# Exosc8 (Exosome complex component RRP43), Mus musculus

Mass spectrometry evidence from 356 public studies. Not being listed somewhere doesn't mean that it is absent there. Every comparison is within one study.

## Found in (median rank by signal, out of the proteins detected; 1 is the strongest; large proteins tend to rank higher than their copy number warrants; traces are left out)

pluripotent stem cells: #780 of 7000 (1 study)
CGR8 cells: #790 of 6000 (1 study)
naive CD4+ T cells: #790 of 3800 (3 studies, 520 to 1500)
marginal zone B cells: #1200 of 4900 (1 study)
splenic marginal zone B cells: #1200 of 4900 (1 study)
CD8+ T cells: #1400 of 6500 (14 studies, middle half 1300 to 1700)
CD4+ T cells: #1500 of 6600 (8 studies, middle half 1400 to 1900)
hepatoma cells: #1700 of 8600 (1 study)
naive CD8+ T cells: #1300 of 4700 (2 studies, 1200 to 1300)
NSC-34 cells: #1500 of 6300 (1 study)
mIMCD-3 cells: #1300 of 5100 (2 studies, 880 to 1800)
J774A.1 cells: #1500 of 5900 (1 study)
N9 microglia: #1500 of 6300 (1 study)
MEF cells: #1400 of 5100 (1 study)
neuroblastoma tumor: #1800 of 8200 (2 studies, 1400 to 2200)
activated B cells: #1700 of 7800 (2 studies, 1700 to 1800)
thymus: #1800 of 7800 (3 studies, 1600 to 2000)
activated CD4+ T cells: #1400 of 4600 (2 studies, 1300 to 1500)
blood progenitor cells: #1900 of 8300 (1 study)
γδT17 cells: #1600 of 6100 (1 study)
peritoneal macrophages: #1700 of 6800 (1 study)
IMG microglial cells: #1900 of 7700 (2 studies, 1500 to 2300)
BV-2 cells: #1700 of 6200 (3 studies, 1200 to 1900)
microglia: #1700 of 6300 (7 studies, 1300 to 3300)
forebrain excitatory neurons: #1500 of 4700 (1 study)
pancreatic cancer cells: #1800 of 7100 (1 study)
MH22a cells: #1800 of 6300 (1 study)
pancreatic cancer organoids: #1600 of 5100 (1 study)
cytotoxic T cells: #1800 of 6600 (5 studies, 1500 to 2000)
spleen B cells: #1800 of 5900 (2 studies, 1700 to 1800)
LLC cells: #1700 of 5500 (1 study)
preCFU-E bone marrow progenitors: #1500 of 4400 (1 study)
natural killer cells: #1600 of 4600 (2 studies, 1300 to 1900)
anterior presomitic mesoderm: #2000 of 7500 (1 study)
spleen T cells: #1300 of 3300 (1 study)
induced regulatory T cells: #1400 of 3800 (1 study)
posterior presomitic mesoderm: #2000 of 7400 (1 study)
somites: #2100 of 7500 (1 study)
T cells: #1700 of 5100 (4 studies, 1000 to 2300)
Neuro-2a cells: #2000 of 6900 (3 studies, 1300 to 2500)
small cell lung cancer cells: #1900 of 5700 (1 study)
splenic red pulp macrophages: #2000 of 6400 (1 study)
head: #1900 of 5800 (1 study)
retinal progenitor cells: #1700 of 4700 (1 study)
preMegE bone marrow progenitors: #1600 of 4200 (1 study)
mini-oocytes: #2000 of 6000 (1 study)
pre-B cells: #1400 of 3000 (2 studies, 1100 to 1700)
immortalized bone marrow-derived macrophages: #1600 of 3900 (4 studies, 1300 to 2200)
lymph node T cells: #2200 of 7000 (1 study)
Th17 cells: #1500 of 3100 (1 study)
embryonic stem cells: #1900 of 5000 (24 studies, middle half 1500 to 2100)
kidney medullary cells: #1700 of 4200 (1 study)
E0771 cells: #2000 of 6000 (1 study)
paw skin: #2200 of 6900 (2 studies, 2100 to 2300)
B cells: #2100 of 6000 (3 studies, 1600 to 3400)
cancer-associated fibroblasts: #2000 of 5500 (1 study)
inhibitory forebrain neurons: #1600 of 3800 (1 study)
RAW264.7 cells: #1900 of 5300 (3 studies, 1000 to 2000)
hematopoietic progenitor cells: #2200 of 6600 (1 study)
neural stem cells: #2200 of 6500 (2 studies, 1800 to 2600)
jejunum: #2200 of 6700 (2 studies, 1800 to 2700)
muscle stem cells: #2100 of 5900 (2 studies, 1600 to 2600)
astrocytes: #2300 of 6800 (2 studies, 2100 to 2500)
C2C12 cells: #2200 of 6100 (2 studies, 1400 to 3000)
blastocyst: #1900 of 4400 (3 studies, 1800 to 2500)
mammary tumor cells: #1500 of 2700 (1 study)
embryo: #2100 of 5400 (2 studies, 1600 to 2600)
intestinal organoids: #2100 of 5300 (2 studies, 1800 to 2500)
Hepa 1-6 cells: #2300 of 6100 (2 studies, 2000 to 2600)
primary myoblasts: #2100 of 5000 (2 studies)
intestinal epithelial cells: #2500 of 7300 (1 study)
lung adenocarcinoma cells: #2200 of 5500 (1 study)
lineage-negative bone marrow cells: #1900 of 4000 (1 study)
spleen: #2400 of 6600 (11 studies, middle half 1900 to 3100)
bone marrow pro/pre-B cells: #1900 of 4200 (1 study)
T-cell blasts: #1900 of 4100 (1 study)
B16 cells: #2300 of 5600 (1 study)
colon epithelium (Mus musculus with Citrobacter rodentium): #2400 of 6300 (1 study)
nucleus pulposus: #2000 of 4300 (1 study)
embryonic fibroblasts: #2500 of 6400 (19 studies, middle half 2000 to 3100)
kidney glomerulus: #2900 of 8800 (1 study)
peritoneal exudate cells: #2100 of 4700 (1 study)
immortalized macrophages: #2200 of 4900 (1 study)
BMA3.1A7 cells: #2300 of 5500 (1 study)
Hoxb8 progenitor cells: #2200 of 4800 (1 study)
spinal cord macrophages: #2900 of 8400 (1 study)
podocytes: #2800 of 7400 (1 study)
MutuDC cells: #2600 of 6400 (1 study)
Y1 cells: #1900 of 3400 (1 study)
ovary: #2700 of 6900 (2 studies, 2300 to 3200)
gastruloids: #2300 of 5000 (1 study)
bEnd.3 cells: #2400 of 5300 (2 studies, 2100 to 2700)
pancreatic epithelial cells: #2400 of 5400 (1 study)
full-grown oocytes: #2100 of 3800 (2 studies, 1900 to 2200)
glomerulus: #2700 of 6300 (3 studies, 2200 to 4800)
muscle satellite cells: #1700 of 2700 (1 study)
macrophages: #2500 of 5500 (2 studies, 2100 to 3000)
NIH-3T3 cells: #2800 of 6800 (3 studies, 2200 to 3300)
forebrain: #3000 of 7600 (1 study)
mast cells: #2800 of 6600 (1 study)
spermatogonia: #2700 of 5900 (2 studies, 2500 to 2900)
AML12 cells: #2200 of 4100 (3 studies, 1900 to 2400)
cortical neurons: #2800 of 6200 (4 studies, 2300 to 5000)
iKras PDAC cells: #2500 of 5100 (1 study)
thoracic aorta: #3200 of 7900 (1 study)
large intestine: #3100 of 7300 (1 study)
cultured microglia: #3000 of 7000 (1 study)
tenocytes: #2800 of 6200 (1 study)
bone marrow-derived macrophages: #2800 of 6200 (7 studies, 2200 to 3400)
LM3 cells: #2700 of 5800 (1 study)
oocytes: #2200 of 3700 (3 studies, 1600 to 2500)
morula: #2400 of 4300 (2 studies, 1400 to 3400)
RAW264.7 cells (Mus musculus with Streptococcus suis): #2000 of 2800 (1 study)
cortical neurons (Mus musculus with West Nile virus): #2600 of 4800 (1 study)
NCU10K cells: #2200 of 3600 (1 study)
KPK cells: #2300 of 3700 (1 study)
glomeruli: #3700 of 9700 (1 study)
midbrain: #2700 of 5100 (1 study)
Ba/F3 cells: #2600 of 4900 (3 studies, 1900 to 2900)
tendon: #2300 of 3600 (1 study)
spermatocytes: #3200 of 7000 (1 study)
hepatocytes: #3200 of 7100 (2 studies, 3100 to 3200)
cardiac outflow tract: #3000 of 6200 (1 study)
small intestine: #2900 of 6000 (2 studies, 2800 to 3100)
bone marrow: #3300 of 7600 (2 studies, 3100 to 3500)
AML cells: #2900 of 5600 (1 study)
spinal cord neural stem cells: #2800 of 5400 (1 study)
GT1-7 cells: #2400 of 3700 (1 study)
embryonic cerebral cortex: #3100 of 6200 (2 studies, 2800 to 3300)
CLU177 cells: #2500 of 4100 (1 study)
neocortex: #2800 of 5100 (1 study)
blood myeloid cells: #3100 of 6000 (1 study)
Paneth cells: #2700 of 4600 (1 study)
Paneth cells (Mus musculus with Salmonella enterica): #2700 of 4600 (1 study)
fibroblasts: #3200 of 6400 (2 studies, 2200 to 4300)
peritoneal mast cells: #2800 of 4700 (1 study)
pancreatic islets: #3700 of 8400 (3 studies, 3000 to 4400)
Pfa1 cells: #2600 of 4100 (1 study)
lung: #3300 of 6800 (10 studies, middle half 3100 to 3700)
colon epithelial cells: #3400 of 6800 (3 studies, 2200 to 4600)
cortical astrocytes: #3300 of 6500 (1 study)
blood basophils: #2500 of 3700 (1 study)
colon (Mus musculus with Citrobacter rodentium): #2800 of 4700 (1 study)
neural retina: #3200 of 6200 (2 studies, 3100 to 3400)
B16-F10 cells: #3500 of 7400 (1 study)
8-cell embryo: #2600 of 3900 (2 studies, 1600 to 3500)
retina: #3000 of 5300 (6 studies, 1100 to 4700)
fetal liver HSPCs: #2500 of 3800 (1 study)
gonadal white adipocytes: #3600 of 7600 (1 study)
spinal cord stem cell cultures: #2900 of 4900 (1 study)
pancreas: #3600 of 7400 (2 studies, 3100 to 4100)
lung tumor: #2800 of 4400 (1 study)
colon: #4000 of 8800 (3 studies, 2900 to 4700)
kidney tubules: #3300 of 6100 (2 studies, 3100 to 3500)
liver: #3300 of 5900 (34 studies, middle half 3000 to 3600)
subcutaneous adipose tissue: #3400 of 6200 (2 studies, 1800 to 4900)
MII oocytes: #3100 of 5200 (2 studies, 3000 to 3300)
kidney: #3600 of 7100 (8 studies, middle half 3200 to 4400)
round spermatids: #3400 of 6100 (2 studies, 3300 to 3500)
preosteoclasts: #3200 of 5600 (1 study)
Th2 cells: #3700 of 7200 (2 studies, 3400 to 4000)
subcutaneous white adipose tissue: #3400 of 6100 (3 studies, 3100 to 3600)
cortical cultures (Mus musculus with Human alphaherpesvirus 1): #2800 of 4100 (1 study)
bone marrow monocytes: #2900 of 4200 (1 study)
lung neutrophils: #2900 of 4200 (1 study)
sciatic nerve: #3600 of 6700 (4 studies, 2700 to 3800)
stomach: #3900 of 7700 (3 studies, 3400 to 4200)
MIN6 cells: #4100 of 8300 (1 study)
testis: #4000 of 7800 (4 studies, 3200 to 4600)
hippocampus: #3700 of 6700 (2 studies, 2600 to 4800)
lung fibroblasts: #3800 of 7100 (1 study)
gonadal adipose tissue: #3600 of 6400 (1 study)
brown adipose tissue: #3500 of 6000 (3 studies, 2500 to 5300)
liver sinusoidal endothelial cells: #3700 of 6500 (1 study)
cortical GFP-negative cells: #3200 of 4700 (1 study)
brain endothelial cells: #3800 of 6400 (2 studies, 3700 to 3900)
visceral adipose tissue: #3800 of 6400 (2 studies, 2500 to 5000)
activated splenocytes: #3400 of 5000 (1 study)
intestine: #4200 of 7800 (2 studies, 3700 to 4800)
ML-1 cells: #4100 of 7100 (1 study)
adipose tissue: #4000 of 6500 (1 study)
cerebellum: #4100 of 6900 (3 studies, 4000 to 4300)
pelvis: #4000 of 6100 (1 study)
bone marrow inflammatory monocytes: #4200 of 6700 (1 study)
cerebral cortex: #4600 of 7700 (2 studies, 4000 to 5200)
forearm bone: #4200 of 6400 (1 study)
femur: #4200 of 6200 (1 study)
brain: #4800 of 8100 (6 studies, 1400 to 6300)
dorsal root ganglion: #5000 of 8800 (2 studies, 4200 to 5800)
embryo head: #5100 of 7400 (1 study)

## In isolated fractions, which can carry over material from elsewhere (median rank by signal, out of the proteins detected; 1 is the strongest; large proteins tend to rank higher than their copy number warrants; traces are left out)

embryonic stem cells, nucleus: #630 of 4900 (2 studies, 470 to 790)
C2C12 cells, nucleus: #740 of 5800 (1 study)
embryonic fibroblasts, chromatin gradient fraction 2: #540 of 1900 (1 study)
T-cell blasts, exosomes: #740 of 3500 (1 study)
T-cell blasts, T-cell immunological synaptosomes: #940 of 3300 (1 study)
bone marrow, cytoplasm: #1400 of 7300 (1 study)
stem cells, chromatin: #1200 of 4300 (1 study)
bone marrow, membranes: #2400 of 8500 (1 study)
brain microvessels, microvascular fragments: #2700 of 9100 (1 study)

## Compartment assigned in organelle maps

nucleus, non-chromatin: E14TG2a cells

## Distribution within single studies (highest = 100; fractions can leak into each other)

brain 100, kidney 10, liver 7
blastocyst 100, MII oocytes 50, 8-cell embryo 46, morula 46, down to late 2-cell embryo 27
microglia 100, BV-2 cells 62, cultured microglia 32
paw skin 100, sciatic nerve 49, dorsal root ganglion 40, dorsal spinal cord 25
fractions of 4T1 cells: large extracellular vesicles 100, 2800 g pellet 93, small extracellular vesicles 78, blebbisomes 39

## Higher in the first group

blastocyst vs full-grown oocyte — blastocysts from C57BL/6J female x PWK/PhJ male mice, cultured in vitro from 8-cell embryos vs full-grown oocytes of C57BL/6J female mice — 2.5-fold (n=2)

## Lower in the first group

anti-IgM + IL-4 (40 h) vs naive — B cells purified from lymph nodes of adult C57BL/6 mice — 1.5-fold (n=3)
midostaurin (100 nM, 24 h) vs untreated — subcellular fractions of mouse Ba/F3 cells expressing FLT3-ITD in the juxtamembrane domain — 2.6-fold (n=4)
Compound 27 Elovl1 inhibitor (5 days) vs vehicle — cytoplasmic fraction of bone marrow cells from INR leukemic mice co-cultured with bone marrow endothelial cells — 1.5-fold (n=3)
4 weeks vs 1 week of age — brain of C57BL/6J mice — 2.4-fold (n=9)
C. rodentium-attached vs non-attached cells, wild-type infection at 6 dpi — EpCAM+ colonic epithelial cells sorted from distal colon of C57BL/6 mice — 1.5-fold (n=3)
C. rodentium-attached vs non-attached cells, CRM12 infection at 6 dpi — EpCAM+ colonic epithelial cells sorted from distal colon of C57BL/6 mice — 1.4-fold (n=3)
day 4 neutrophils vs day 0 progenitors, control cells — neutrophils differentiated from mouse Hoxb8 cells for 4 days vs mouse Hoxb8 cell-derived progenitors, before differentiation — 3-fold (n=3)
poly(I:C) (10 µg/ml, 24 h) vs untrained — macrophages differentiated in culture from mouse Hoxb8 progenitors with M-CSF — 1.5-fold (n=4)
postnatal day 5 vs day 2 — oocytes isolated from mouse ovaries — 2.3-fold (n=6)
beta-cell Vps41 knockout vs floxed control — pancreatic islets of female mice — 1.6-fold (n=3)
activated (CD11a-positive) vs control (CD11a-negative) CD4+ T cells, in wild-type mice — flow-sorted splenic CD4+ T cells from Plasmodium chabaudi-infected mice at day 6 of infection — 1.6-fold (n=3)

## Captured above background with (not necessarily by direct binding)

DIS3L-GFP pull-down vs wild-type mock pull-down — anti-GFP pull-downs from liver of Dis3l-GFP knock-in mice and wild-type mice — quantified only in Liver DIS3L-GFP (n=2)

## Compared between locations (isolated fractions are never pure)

GFP-positive interneurons vs GFP-negative cells, both from sham mice — Mus musculus — 1.8-fold higher (n=6)
dorsal spinal cord vs dorsal root ganglia — Mus musculus — 1.6-fold lower (n=6)
kidney vs brain — Mus musculus — 11-fold lower (n=2)
liver vs brain — Mus musculus — 14-fold lower (n=2)
nucleus vs whole cell input — mouse neural stem cells — 1.5-fold higher (n=4)
TIS vs parental cell lysate — Mus musculus T-cell blasts — 3.7-fold higher (n=3)
exosomes vs parental cell lysate — Mus musculus T-cell blasts — 4.4-fold lower (n=3)
exosomes vs parental cell lysate — Mus musculus T-cell blasts — 8.2-fold higher (n=3)